# MD-2-related lipid-recognition domain-containing protein (C6T2C1), Glycine max

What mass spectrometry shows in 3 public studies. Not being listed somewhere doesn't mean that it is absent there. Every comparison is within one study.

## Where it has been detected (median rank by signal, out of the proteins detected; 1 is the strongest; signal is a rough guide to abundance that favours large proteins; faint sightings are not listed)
- root: no. 1600 of 5500 (1 study)
- seed: no. 1600 of 3500 (1 study)
- radicle: no. 1700 of 3100 (1 study)